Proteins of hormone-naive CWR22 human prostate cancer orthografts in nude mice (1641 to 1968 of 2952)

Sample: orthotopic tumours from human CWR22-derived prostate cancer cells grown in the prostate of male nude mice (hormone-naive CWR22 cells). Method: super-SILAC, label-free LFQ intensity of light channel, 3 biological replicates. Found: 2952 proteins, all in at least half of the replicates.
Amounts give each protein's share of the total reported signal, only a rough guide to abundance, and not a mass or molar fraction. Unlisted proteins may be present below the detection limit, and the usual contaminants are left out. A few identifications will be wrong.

rank,gene,accession,description,amount (ppm),detected in
1641,LIPA,P38571,Lysosomal acid lipase/cholesteryl ester hydrolase,84,3/3
1642,TRIM24,O15164,Transcription intermediary factor 1-alpha,84,3/3
1643,GADD45GIP1,Q8TAE8,Large ribosomal subunit protein mL64,84,3/3
1644,PPP1R12A,O14974,Protein phosphatase 1 regulatory subunit 12A,84,3/3
1645,PAK1IP1,Q9NWT1,p21-activated protein kinase-interacting protein 1,84,3/3
1646,OCIAD2,Q56VL3,OCIA domain-containing protein 2,83,3/3
1647,UTP25,Q68CQ4,U3 small nucleolar RNA-associated protein 25 homolog,83,3/3
1648,NDUFAF1,Q9Y375,"Complex I intermediate-associated protein 30, mitochondrial",83,3/3
1649,DIMT1,Q9UNQ2,Dimethyladenosine transferase,83,3/3
1650,UBE2O,Q9C0C9,(E3-independent) E2 ubiquitin-conjugating enzyme,83,3/3
1651,SIN3A,Q96ST3,Paired amphipathic helix protein Sin3a,83,3/3
1652,ADO,Q96SZ5,2-aminoethanethiol dioxygenase,83,3/3
1653,ARL6IP5,O75915,PRA1 family protein 3,83,3/3
1654,CCT6A,P40227,T-complex protein 1 subunit zeta,83,2/3
1655,COX11,Q9Y6N1,"Cytochrome c oxidase assembly protein COX11, mitochondrial",83,3/3
1656,ZFR,Q96KR1,Zinc finger RNA-binding protein,83,3/3
1657,EML2,O95834,Echinoderm microtubule-associated protein-like 2,83,3/3
1658,IMPDH1,P20839,Inosine-5'-monophosphate dehydrogenase 1,83,3/3
1659,AFG2B,Q9BVQ7,ATPase family gene 2 protein homolog B,82,3/3
1660,POLR1E,Q9GZS1,DNA-directed RNA polymerase I subunit RPA49,82,3/3
1661,TRMT5,Q32P41,tRNA (guanine(37)-N(1))-methyltransferase,82,3/3
1662,CRADD,P78560,Death domain-containing protein CRADD,82,3/3
1663,STIM1,Q13586,Stromal interaction molecule 1,82,3/3
1664,UBR5,O95071,E3 ubiquitin-protein ligase UBR5,82,3/3
1665,ADPRS,Q9NX46,ADP-ribosylhydrolase ARH3,81,3/3
1666,MAP2K4,P45985,Dual specificity mitogen-activated protein kinase kinase 4,81,3/3
1667,PPP1R10,Q96QC0,Serine/threonine-protein phosphatase 1 regulatory subunit 10,81,3/3
1668,DNASE2,O00115,Deoxyribonuclease-2-alpha,81,3/3
1669,ANXA1,P04083,Annexin A1,81,3/3
1670,NDUFB5,O43674,"NADH dehydrogenase [ubiquinone] 1 beta subcomplex subunit 5, mitochondrial",81,3/3
1671,SLC27A2,O14975,Long-chain fatty acid transport protein 2,81,3/3
1672,NVL,O15381,Nuclear valosin-containing protein-like,81,3/3
1673,USP39,Q53GS9,Ubiquitin carboxyl-terminal hydrolase 39,81,3/3
1674,BIRC6,Q9NR09,Dual E2 ubiquitin-conjugating enzyme/E3 ubiquitin-protein ligase BIRC6,81,3/3
1675,GATD3,P0DPI2,"Glutamine amidotransferase-like class 1 domain-containing protein 3, mitochondrial",80,3/3
1676,VPS45,Q9NRW7,Vacuolar protein sorting-associated protein 45,80,3/3
1677,VTA1,Q9NP79,Vacuolar protein sorting-associated protein VTA1 homolog,80,3/3
1678,GRWD1,Q9BQ67,Glutamate-rich WD repeat-containing protein 1,80,3/3
1679,NT5C3A,Q9H0P0,Cytosolic 5'-nucleotidase 3A,80,3/3
1680,CHTF18,Q8WVB6,Chromosome transmission fidelity protein 18 homolog,80,3/3
1681,TIMELESS,Q9UNS1,Protein timeless homolog,80,3/3
1682,USP19,O94966,Ubiquitin carboxyl-terminal hydrolase 19,80,3/3
1683,UGP2,Q16851,UTP--glucose-1-phosphate uridylyltransferase,80,3/3
1684,MRPS14,O60783,Small ribosomal subunit protein uS14m,80,3/3
1685,DUSP23,Q9BVJ7,Dual specificity protein phosphatase 23,80,2/3
1686,IRF2BP2,Q7Z5L9,Interferon regulatory factor 2-binding protein 2,79,3/3
1687,TBC1D4,O60343,TBC1 domain family member 4,79,3/3
1688,C2CD5,Q86YS7,C2 domain-containing protein 5,79,2/3
1689,TRMT1,Q9NXH9,tRNA (guanine(26)-N(2))-dimethyltransferase,79,3/3
1690,IFT27,Q9BW83,Intraflagellar transport protein 27 homolog,79,3/3
1691,FLYWCH2,Q96CP2,FLYWCH family member 2,79,3/3
1692,ABCF3,Q9NUQ8,ATP-binding cassette sub-family F member 3,79,3/3
1693,FADS2,O95864,Acyl-CoA 6-desaturase,79,3/3
1694,TBK1,Q9UHD2,Serine/threonine-protein kinase TBK1,79,3/3
1695,RIMOC1,A6NDU8,RAB7A-interacting MON1-CCZ1 complex subunit 1,79,3/3
1696,RRP7A,Q9Y3A4,Ribosomal RNA-processing protein 7 homolog A,79,3/3
1697,NMRAL1,Q9HBL8,NmrA-like family domain-containing protein 1,79,3/3
1698,G6PD,P11413,Glucose-6-phosphate 1-dehydrogenase,79,3/3
1699,DAG1,Q14118,Dystroglycan 1,79,3/3
1700,CUL5,Q93034,Cullin-5,79,3/3
1701,SEC16A,O15027,Protein transport protein Sec16A,79,3/3
1702,SLC4A2,P04920,Anion exchange protein 2,79,3/3
1703,CEP97,Q8IW35,Centrosomal protein of 97 kDa,78,3/3
1704,TMEM141,Q96I45,Transmembrane protein 141,78,3/3
1705,HEATR3,Q7Z4Q2,HEAT repeat-containing protein 3,78,3/3
1706,ABCB7,O75027,"Iron-sulfur clusters transporter ABCB7, mitochondrial",78,2/3
1707,EFL1,Q7Z2Z2,Elongation factor-like GTPase 1,78,3/3
1708,ACOT7,O00154,Cytosolic acyl coenzyme A thioester hydrolase,78,2/3
1709,NCDN,Q9UBB6,Neurochondrin,78,3/3
1710,MAN1B1,Q9UKM7,"Endoplasmic reticulum mannosyl-oligosaccharide 1,2-alpha-mannosidase",78,3/3
1711,CCDC97,Q96F63,Coiled-coil domain-containing protein 97,77,3/3
1712,UFC1,Q9Y3C8,Ubiquitin-fold modifier-conjugating enzyme 1,77,3/3
1713,CC2D1A,Q6P1N0,Coiled-coil and C2 domain-containing protein 1A,77,3/3
1714,MBNL1,Q9NR56,Muscleblind-like protein 1,77,3/3
1715,PRKRA,O75569,Interferon-inducible double-stranded RNA-dependent protein kinase activator A,77,2/3
1716,SRPK1,Q96SB4,SRSF protein kinase 1,77,3/3
1717,DCP1A,Q9NPI6,mRNA-decapping enzyme 1A,77,3/3
1718,PCMT1,P22061,Protein-L-isoaspartate(D-aspartate) O-methyltransferase,77,2/3
1719,EEFSEC,P57772,Selenocysteine-specific elongation factor,77,3/3
1720,STAMBP,O95630,STAM-binding protein,77,3/3
1721,MEAK7,Q6P9B6,MTOR-associated protein MEAK7,76,3/3
1722,FBXO22,Q8NEZ5,F-box only protein 22,76,3/3
1723,PIN1,Q13526,Peptidyl-prolyl cis-trans isomerase NIMA-interacting 1,76,3/3
1724,AKAP17A,Q02040,A-kinase anchor protein 17A,76,3/3
1725,PRIM2,P49643,DNA primase large subunit,76,3/3
1726,SMARCA5,O60264,SWI/SNF-related matrix-associated actin-dependent regulator of chromatin subfamily A member 5,76,3/3
1727,EMC2,Q15006,ER membrane protein complex subunit 2,76,3/3
1728,GOLGA5,Q8TBA6,Golgin subfamily A member 5,76,3/3
1729,ARPC5,O15511,Actin-related protein 2/3 complex subunit 5,76,2/3
1730,GLG1,Q92896,Golgi apparatus protein 1,76,3/3
1731,RBM10,P98175,RNA-binding protein 10,76,3/3
1732,PSIP1,O75475,PC4 and SFRS1-interacting protein,75,3/3
1733,SAAL1,Q96ER3,Protein SAAL1,75,3/3
1734,COQ9,O75208,"Ubiquinone biosynthesis protein COQ9, mitochondrial",75,3/3
1735,ECSIT,Q9BQ95,"Evolutionarily conserved signaling intermediate in Toll pathway, mitochondrial",75,3/3
1736,EIF4G2,P78344,Eukaryotic translation initiation factor 4 gamma 2,75,3/3
1737,ARHGEF2,Q92974,Rho guanine nucleotide exchange factor 2,75,3/3
1738,LSM14A,Q8ND56,Protein LSM14 homolog A,75,2/3
1739,MICU2,Q8IYU8,"Calcium uptake protein 2, mitochondrial",75,3/3
1740,PPOX,P50336,Protoporphyrinogen oxidase,75,3/3
1741,ERAL1,O75616,"GTPase Era, mitochondrial",75,3/3
1742,ARMCX3,Q9UH62,Armadillo repeat-containing X-linked protein 3,75,3/3
1743,SMARCC1,Q92922,SWI/SNF complex subunit SMARCC1,75,3/3
1744,C5,P01031,Complement C5,75,3/3
1745,PDCL3,Q9H2J4,Phosducin-like protein 3,75,3/3
1746,AP2A2,O94973,AP-2 complex subunit alpha-2,75,3/3
1747,SIRT3,Q9NTG7,"NAD-dependent protein deacetylase sirtuin-3, mitochondrial",74,3/3
1748,DDX51,Q8N8A6,ATP-dependent RNA helicase DDX51,74,3/3
1749,IQGAP3,Q86VI3,Ras GTPase-activating-like protein IQGAP3,74,3/3
1750,WBP11,Q9Y2W2,WW domain-binding protein 11,74,3/3
1751,UBAP2,Q5T6F2,Ubiquitin-associated protein 2,74,3/3
1752,STX4,Q12846,Syntaxin-4,74,3/3
1753,TBC1D24,Q9ULP9,TBC1 domain family member 24,74,3/3
1754,CMSS1,Q9BQ75,Protein CMSS1,74,3/3
1755,ANXA3,P12429,Annexin A3,74,3/3
1756,NSF,P46459,Vesicle-fusing ATPase,74,2/3
1757,ARL2BP,Q9Y2Y0,ADP-ribosylation factor-like protein 2-binding protein,74,3/3
1758,TRMT1L,Q7Z2T5,tRNA (guanine(27)-N(2))-dimethyltransferase,74,3/3
1759,PGM3,O95394,Phosphoacetylglucosamine mutase,74,2/3
1760,PCK2,Q16822,"Phosphoenolpyruvate carboxykinase [GTP], mitochondrial",74,3/3
1761,CRNKL1,Q9BZJ0,Crooked neck-like protein 1,74,3/3
1762,SIRT2,Q8IXJ6,NAD-dependent protein deacetylase sirtuin-2,74,3/3
1763,IDE,P14735,Insulin-degrading enzyme,73,3/3
1764,PTPN11,Q06124,Tyrosine-protein phosphatase non-receptor type 11,73,3/3
1765,SETD3,Q86TU7,Actin-histidine N-methyltransferase,73,2/3
1766,LNPK,Q9C0E8,Endoplasmic reticulum junction formation protein lunapark,73,3/3
1767,NUDT9,Q9BW91,"ADP-ribose pyrophosphatase, mitochondrial",73,3/3
1768,CPNE7,Q9UBL6,Copine-7,73,3/3
1769,DDAH2,O95865,Putative hydrolase DDAH2,73,3/3
1770,COX15,Q7KZN9,Heme A synthase COX15,73,3/3
1771,MFN1,Q8IWA4,Mitofusin-1,73,3/3
1772,TRIP11,Q15643,Thyroid receptor-interacting protein 11,73,3/3
1773,TUBB6,Q9BUF5,Tubulin beta-6 chain,73,3/3
1774,EIF2S2,P20042,Eukaryotic translation initiation factor 2 subunit 2,73,3/3
1775,NGDN,Q8NEJ9,Neuroguidin,73,3/3
1776,ATP6V1C1,P21283,V-type proton ATPase subunit C 1,73,3/3
1777,CTNNBL1,Q8WYA6,Beta-catenin-like protein 1,72,3/3
1778,PRMT3,O60678,Protein arginine N-methyltransferase 3,72,3/3
1779,HDDC2,Q7Z4H3,5'-deoxynucleotidase HDDC2,72,3/3
1780,RARS2,Q5T160,"Probable arginine--tRNA ligase, mitochondrial",72,3/3
1781,NSUN5,Q96P11,28S rRNA (cytosine-C(5))-methyltransferase,72,3/3
1782,UGT8,Q16880,2-hydroxyacylsphingosine 1-beta-galactosyltransferase,71,3/3
1783,SCAMP4,Q969E2,Secretory carrier-associated membrane protein 4,71,2/3
1784,DTD1,Q8TEA8,D-aminoacyl-tRNA deacylase 1,71,3/3
1785,MTX1,Q13505,Metaxin-1,71,3/3
1786,SYAP1,Q96A49,Synapse-associated protein 1,71,3/3
1787,ADSS1,Q8N142,Adenylosuccinate synthetase isozyme 1,71,3/3
1788,OSGEPL1,Q9H4B0,"tRNA N6-adenosine threonylcarbamoyltransferase, mitochondrial",71,3/3
1789,SDR39U1,Q9NRG7,Epimerase family protein SDR39U1,71,3/3
1790,FAF1,Q9UNN5,FAS-associated factor 1,71,3/3
1791,ERAP1,Q9NZ08,Endoplasmic reticulum aminopeptidase 1,70,3/3
1792,PLPP6,Q8IY26,Polyisoprenoid diphosphate/phosphate phosphohydrolase PLPP6,70,3/3
1793,KDSR,Q06136,3-ketodihydrosphingosine reductase,70,3/3
1794,UBXN7,O94888,UBX domain-containing protein 7,70,3/3
1795,SGSH,P51688,N-sulphoglucosamine sulphohydrolase,70,3/3
1796,COG6,Q9Y2V7,Conserved oligomeric Golgi complex subunit 6,70,3/3
1797,ITPRID2,P28290,Protein ITPRID2,70,3/3
1798,ZNF622,Q969S3,Cytoplasmic 60S subunit biogenesis factor ZNF622,70,3/3
1799,LPCAT1,Q8NF37,Lysophosphatidylcholine acyltransferase 1,70,3/3
1800,ELMO3,Q96BJ8,Engulfment and cell motility protein 3,70,3/3
1801,QTRT2,Q9H974,Queuine tRNA-ribosyltransferase accessory subunit 2,70,3/3
1802,ZCCHC8,Q6NZY4,Zinc finger CCHC domain-containing protein 8,70,3/3
1803,MRE11,P49959,Double-strand break repair protein MRE11,70,3/3
1804,QPCTL,Q9NXS2,Glutaminyl-peptide cyclotransferase-like protein,70,3/3
1805,RCC1L,Q96I51,RCC1-like G exchanging factor-like protein,70,3/3
1806,TOM1L1,O75674,TOM1-like protein 1,69,3/3
1807,PDXP,Q96GD0,Chronophin,69,3/3
1808,LMNA,P02545,Prelamin-A/C,69,3/3
1809,UBE2S,Q16763,Ubiquitin-conjugating enzyme E2 S,69,3/3
1810,DHFR,P00374,Dihydrofolate reductase,69,3/3
1811,TKFC,Q3LXA3,Triokinase/FMN cyclase,69,3/3
1812,PPM1F,P49593,Protein phosphatase 1F,69,3/3
1813,FAM111B,Q6SJ93,Serine protease FAM111B,69,3/3
1814,ADGRE5,P48960,Adhesion G protein-coupled receptor E5,69,3/3
1815,RACGAP1,Q9H0H5,Rac GTPase-activating protein 1,69,3/3
1816,MPHOSPH10,O00566,U3 small nucleolar ribonucleoprotein protein MPP10,69,3/3
1817,AFG2A,Q8NB90,ATPase family gene 2 protein homolog A,68,3/3
1818,RFT1,Q96AA3,Man(5)GlcNAc(2)-PP-dolichol translocation protein RFT1,68,3/3
1819,TERF2,Q15554,Telomeric repeat-binding factor 2,68,3/3
1820,NSL1,Q96IY1,Kinetochore-associated protein NSL1 homolog,68,3/3
1821,MRRF,Q96E11,"Ribosome-recycling factor, mitochondrial",68,3/3
1822,ARID2,Q68CP9,AT-rich interactive domain-containing protein 2,68,3/3
1823,TTI1,O43156,TELO2-interacting protein 1 homolog,68,3/3
1824,CAPRIN1,Q14444,Caprin-1,68,2/3
1825,DCUN1D1,Q96GG9,DCN1-like protein 1,68,3/3
1826,PTER,Q96BW5,N-acetyltaurine hydrolase,68,3/3
1827,XPC,Q01831,DNA repair protein complementing XP-C cells,67,3/3
1828,MTHFS,P49914,5-formyltetrahydrofolate cyclo-ligase,67,3/3
1829,UQCC2,Q9BRT2,Ubiquinol-cytochrome c reductase complex assembly factor 2,67,3/3
1830,HUS1,O60921,Checkpoint protein HUS1,67,3/3
1831,DCAF13,Q9NV06,DDB1- and CUL4-associated factor 13,67,3/3
1832,PDK1,Q15118,"[Pyruvate dehydrogenase (acetyl-transferring)] kinase isozyme 1, mitochondrial",67,3/3
1833,REPIN1,Q9BWE0,DNA-binding protein REPIN1,67,3/3
1834,RBM15,Q96T37,RNA-binding protein 15,67,3/3
1835,KIAA2013,Q8IYS2,Uncharacterized protein KIAA2013,67,3/3
1836,APPL2,Q8NEU8,DCC-interacting protein 13-beta,67,3/3
1837,DHX16,O60231,Pre-mRNA-splicing factor ATP-dependent RNA helicase DHX16,67,3/3
1838,UACA,Q9BZF9,Uveal autoantigen with coiled-coil domains and ankyrin repeats,67,3/3
1839,SLC43A1,O75387,Large neutral amino acids transporter small subunit 3,67,3/3
1840,CAMSAP3,Q9P1Y5,Calmodulin-regulated spectrin-associated protein 3,67,3/3
1841,ZFP91,Q96JP5,E3 ubiquitin-protein ligase ZFP91,67,3/3
1842,ARFGEF2,Q9Y6D5,Brefeldin A-inhibited guanine nucleotide-exchange protein 2,67,3/3
1843,PPM1A,P35813,Protein phosphatase 1A,67,3/3
1844,APLP2,Q06481,Amyloid beta precursor like protein 2,67,2/3
1845,DDB2,Q92466,DNA damage-binding protein 2,66,2/3
1846,MRPL30,Q8TCC3,Large ribosomal subunit protein uL30m,66,2/3
1847,MTIF2,P46199,"Translation initiation factor IF-2, mitochondrial",66,3/3
1848,PPIF,P30405,"Peptidyl-prolyl cis-trans isomerase F, mitochondrial",66,2/3
1849,COX7A2L,O14548,"Cytochrome c oxidase subunit 7A2-like, mitochondrial",66,3/3
1850,SQOR,Q9Y6N5,"Sulfide:quinone oxidoreductase, mitochondrial",66,3/3
1851,UNC119B,A6NIH7,Protein unc-119 homolog B,66,2/3
1852,CDK2,P24941,Cyclin-dependent kinase 2,66,2/3
1853,MPZL1,O95297,Myelin protein zero-like protein 1,66,3/3
1854,GAK,O14976,Cyclin-G-associated kinase,66,3/3
1855,ATP6V0A1,Q93050,V-type proton ATPase 116 kDa subunit a 1,66,2/3
1856,SPRYD4,Q8WW59,SPRY domain-containing protein 4,66,3/3
1857,GLO1,Q04760,Lactoylglutathione lyase,66,3/3
1858,TES,Q9UGI8,Testin,65,3/3
1859,EIF3K,Q9UBQ5,Eukaryotic translation initiation factor 3 subunit K,65,3/3
1860,GLYATL1,Q969I3,Glycine N-acyltransferase-like protein 1,65,3/3
1861,SEPHS2,Q99611,"Selenide, water dikinase 2",65,2/3
1862,MBOAT2,Q6ZWT7,Membrane-bound glycerophospholipid O-acyltransferase 2,65,3/3
1863,ACSS2,Q9NR19,"Acetyl-coenzyme A synthetase, cytoplasmic",65,3/3
1864,GMPR,P36959,GMP reductase 1,65,3/3
1865,MGME1,Q9BQP7,Mitochondrial genome maintenance exonuclease 1,65,3/3
1866,SNX4,O95219,Sorting nexin-4,65,3/3
1867,COMMD3,Q9UBI1,COMM domain-containing protein 3,64,3/3
1868,PLEKHA6,Q9Y2H5,Pleckstrin homology domain-containing family A member 6,64,3/3
1869,HIP1,O00291,Huntingtin-interacting protein 1,64,3/3
1870,RIF1,Q5UIP0,Telomere-associated protein RIF1,64,3/3
1871,TRMT6,Q9UJA5,tRNA (adenine(58)-N(1))-methyltransferase non-catalytic subunit TRM6,64,3/3
1872,MRPL20,Q9BYC9,Large ribosomal subunit protein bL20m,64,3/3
1873,LRATD2,Q96KN1,Protein LRATD2,64,3/3
1874,TOMM22,Q9NS69,Mitochondrial import receptor subunit TOM22 homolog,64,2/3
1875,PUF60,Q9UHX1,Poly(U)-binding-splicing factor PUF60,64,3/3
1876,DMAC2L,Q99766,"ATP synthase subunit s, mitochondrial",64,3/3
1877,OAS3,Q9Y6K5,2'-5'-oligoadenylate synthase 3,64,3/3
1878,GALM,Q96C23,Galactose mutarotase,64,2/3
1879,IFI30,P13284,Gamma-interferon-inducible lysosomal thiol reductase,64,3/3
1880,RABL3,Q5HYI8,Rab-like protein 3,64,3/3
1881,GCS1,Q58F09,Mannosyl-oligosaccharide glucosidase,64,2/3
1882,ANKLE2,Q86XL3,Ankyrin repeat and LEM domain-containing protein 2,64,3/3
1883,POLR2E,P19388,"DNA-directed RNA polymerases I, II, and III subunit RPABC1",64,3/3
1884,HIP1R,O75146,Huntingtin-interacting protein 1-related protein,63,3/3
1885,EXOSC8,Q96B26,Exosome complex component RRP43,63,3/3
1886,PRIM1,P49642,DNA primase small subunit,63,3/3
1887,SUN1,O94901,SUN domain-containing protein 1,63,3/3
1888,MTG1,Q9BT17,Mitochondrial ribosome-associated GTPase 1,63,3/3
1889,PAAF1,Q9BRP4,Proteasomal ATPase-associated factor 1,63,3/3
1890,BNIP1,Q12981,Vesicle transport protein SEC20,63,3/3
1891,CNOT9,Q92600,CCR4-NOT transcription complex subunit 9,63,3/3
1892,HNRNPLL,Q8WVV9,Heterogeneous nuclear ribonucleoprotein L-like,63,3/3
1893,POGLUT3,Q7Z4H8,Protein O-glucosyltransferase 3,63,3/3
1894,OGFOD1,Q8N543,Prolyl 3-hydroxylase OGFOD1,63,2/3
1895,BPNT2,Q9NX62,"Golgi-resident adenosine 3',5'-bisphosphate 3'-phosphatase",63,3/3
1896,MTERF4,Q7Z6M4,"Transcription termination factor 4, mitochondrial",63,3/3
1897,ADAM9,Q13443,Disintegrin and metalloproteinase domain-containing protein 9,62,3/3
1898,MTIF3,Q9H2K0,"Translation initiation factor IF-3, mitochondrial",62,3/3
1899,PDK3,Q15120,"[Pyruvate dehydrogenase (acetyl-transferring)] kinase isozyme 3, mitochondrial",62,2/3
1900,NOB1,Q9ULX3,RNA-binding protein NOB1,62,3/3
1901,PPID,Q08752,Peptidyl-prolyl cis-trans isomerase D,62,3/3
1902,TYMP,P19971,Thymidine phosphorylase,62,3/3
1903,ATP6AP1,Q15904,V-type proton ATPase subunit S1,62,3/3
1904,MGAT2,Q10469,"Alpha-1,6-mannosyl-glycoprotein 2-beta-N-acetylglucosaminyltransferase",62,3/3
1905,RIPK1,Q13546,Receptor-interacting serine/threonine-protein kinase 1,62,3/3
1906,WDR74,Q6RFH5,WD repeat-containing protein 74,62,3/3
1907,KLC4,Q9NSK0,Kinesin light chain 4,62,3/3
1908,NEK7,Q8TDX7,Serine/threonine-protein kinase Nek7,62,3/3
1909,SMPD4,Q9NXE4,Sphingomyelin phosphodiesterase 4,62,3/3
1910,SCAF11,Q99590,Protein SCAF11,62,3/3
1911,THEM4,Q5T1C6,Acyl-coenzyme A thioesterase THEM4,61,3/3
1912,MRPL33,O75394,Large ribosomal subunit protein bL33m,61,2/3
1913,PSMB3,P49720,Proteasome subunit beta type-3,61,3/3
1914,PTGR3,Q8N4Q0,Prostaglandin reductase 3,61,3/3
1915,GCLM,P48507,Glutamate--cysteine ligase regulatory subunit,61,3/3
1916,HDAC6,Q9UBN7,Protein deacetylase HDAC6,61,3/3
1917,GLA,P06280,Alpha-galactosidase A,61,3/3
1918,RBM4,Q9BWF3,RNA-binding protein 4,61,3/3
1919,ANG,P03950,Angiogenin,61,3/3
1920,VIM,P08670,Vimentin,61,2/3
1921,CD2BP2,O95400,CD2 antigen cytoplasmic tail-binding protein 2,61,3/3
1922,NFXL1,Q6ZNB6,NF-X1-type zinc finger protein NFXL1,61,3/3
1923,CTSB,P07858,Cathepsin B,61,3/3
1924,ACP2,P11117,Lysosomal acid phosphatase,61,3/3
1925,TMEM192,Q8IY95,Transmembrane protein 192,61,3/3
1926,MGAT1,P26572,"Alpha-1,3-mannosyl-glycoprotein 2-beta-N-acetylglucosaminyltransferase",61,2/3
1927,NSUN4,Q96CB9,5-cytosine rRNA methyltransferase NSUN4,61,3/3
1928,NELFA,Q9H3P2,Negative elongation factor A,61,3/3
1929,HERC4,Q5GLZ8,Probable E3 ubiquitin-protein ligase HERC4,61,3/3
1930,NCAPD3,P42695,Condensin-2 complex subunit D3,60,2/3
1931,UQCRH,P07919,"Cytochrome b-c1 complex subunit 6, mitochondrial",60,2/3
1932,CUL3,Q13618,Cullin-3,60,3/3
1933,TPD52L2,O43399,Tumor protein D54,60,3/3
1934,ENDOD1,O94919,Endonuclease domain-containing 1 protein,60,3/3
1935,CORO1C,Q9ULV4,Coronin-1C,60,3/3
1936,EXOSC2,Q13868,Exosome complex component RRP4,60,3/3
1937,HSPA13,P48723,Heat shock 70 kDa protein 13,60,3/3
1938,DDX50,Q9BQ39,ATP-dependent RNA helicase DDX50,60,3/3
1939,DDRGK1,Q96HY6,DDRGK domain-containing protein 1,60,3/3
1940,APP,P05067,Amyloid-beta precursor protein,60,3/3
1941,CARD19,Q96LW7,Caspase recruitment domain-containing protein 19,59,3/3
1942,PMS2,P54278,Mismatch repair endonuclease PMS2,59,3/3
1943,GRIPAP1,Q4V328,GRIP1-associated protein 1,59,3/3
1944,TMEM201,Q5SNT2,Transmembrane protein 201,59,3/3
1945,NAA10,P41227,N-alpha-acetyltransferase 10,59,3/3
1946,YRDC,Q86U90,Threonylcarbamoyl-AMP synthase,59,3/3
1947,BRD4,O60885,Bromodomain-containing protein 4,59,3/3
1948,CAPN2,P17655,Calpain-2 catalytic subunit,59,3/3
1949,ABRAXAS2,Q15018,BRISC complex subunit Abraxas 2,59,3/3
1950,DSN1,Q9H410,Kinetochore-associated protein DSN1 homolog,59,3/3
1951,NECTIN1,Q15223,Nectin-1,59,3/3
1952,RAB9A,P51151,Ras-related protein Rab-9A,59,3/3
1953,CGN,Q9P2M7,Cingulin,59,3/3
1954,ACIN1,Q9UKV3,Apoptotic chromatin condensation inducer in the nucleus,58,2/3
1955,ACAD10,Q6JQN1,Acyl-CoA dehydrogenase family member 10,58,3/3
1956,EIF3J,O75822,Eukaryotic translation initiation factor 3 subunit J,58,3/3
1957,SURF2,Q15527,Surfeit locus protein 2,58,3/3
1958,FAM91A1,Q658Y4,Protein FAM91A1,58,3/3
1959,TMEM41B,Q5BJD5,Transmembrane protein 41B,58,2/3
1960,PEG10,Q86TG7,Retrotransposon-derived protein PEG10,58,3/3
1961,CSNK2A2,P19784,Casein kinase II subunit alpha',58,2/3
1962,ABCB10,Q9NRK6,"ATP-binding cassette sub-family B member 10, mitochondrial",58,3/3
1963,PSMA7,O14818,Proteasome subunit alpha type-7,58,3/3
1964,DCUN1D5,Q9BTE7,DCN1-like protein 5,58,3/3
1965,RPP40,O75818,Ribonuclease P protein subunit p40,58,3/3
1966,FCSK,Q8N0W3,L-fucose kinase,58,3/3
1967,MESD,Q14696,LRP chaperone MESD,58,2/3
1968,BAG6,P46379,Large proline-rich protein BAG6,58,3/3